## MSR2 – Protein MANNAN SYNTHESIS-RELATED 2 in Arabidopsis thaliana

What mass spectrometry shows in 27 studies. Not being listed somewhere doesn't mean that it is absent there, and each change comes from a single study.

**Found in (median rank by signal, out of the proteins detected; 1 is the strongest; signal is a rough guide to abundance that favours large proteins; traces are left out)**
cell suspension culture — no. 650 of 4800 (1 study)
cultured cells — no. 1300 of 3500 (3 studies, 910 to 2400)
shoot — no. 2000 of 6000 (3 studies, 1500 to 2700)
rosette — no. 1700 of 3600 (2 studies, 570 to 2800)
seedling — no. 2300 of 5400 (9 studies, middle half 1700 to 2500)
root — no. 2600 of 6600 (5 studies, 1700 to 3700)
whole plant — no. 2800 of 5400 (4 studies, 2400 to 5000)
leaf — no. 2700 of 4300 (1 study)

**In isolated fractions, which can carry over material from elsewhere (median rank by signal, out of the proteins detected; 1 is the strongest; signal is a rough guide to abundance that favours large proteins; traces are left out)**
root, plasma membrane — no. 560 of 4800 (1 study)
cultured cells, clathrin-coated vesicles — no. 540 of 3400 (1 study)
seed, monosomes — no. 1700 of 6300 (1 study)

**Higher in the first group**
phosphate vs phosphate-starved [Arabidopsis thaliana suspension cell cultures]: 1.5x (n=4)
phosphite vs phosphate-starved [Arabidopsis thaliana suspension cell cultures]: 1.8x (n=4)
48 h phosphate resupply vs continued phosphate starvation [shoots of Arabidopsis thaliana seedlings]: 2.4x (n=4)
nitrogen starvation vs control with nitrogen [Arabidopsis thaliana Col-0 plants]: 2.4x (n=4)
nitrogen starvation vs control with nitrogen, in atg5 knockout [Arabidopsis thaliana plants]: 1.6x (n=4)
carbon starvation vs control with carbon, in atg8 nine-gene mutant [Arabidopsis thaliana plants]: 4.3x (n=4)

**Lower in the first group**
24 h white light vs 0 h (etiolated) [whole seedlings of Arabidopsis thaliana Col-0 grown 3 days in the dark]: 1.6x (n=3)
72 h white light vs 0 h (etiolated) [whole seedlings of Arabidopsis thaliana Col-0 grown 3 days in the dark]: 2x (n=3)
96 h white light vs 0 h (etiolated) [whole seedlings of Arabidopsis thaliana Col-0 grown 3 days in the dark]: 2x (n=3)
150 mM NaCl for 2 days vs untreated, in Col-0 [seedlings of Arabidopsis thaliana Col-0]: 2.8x (n=3)
light-grown vs dark-grown [Arabidopsis thaliana cell suspension cultures]: 1.7x (n=4)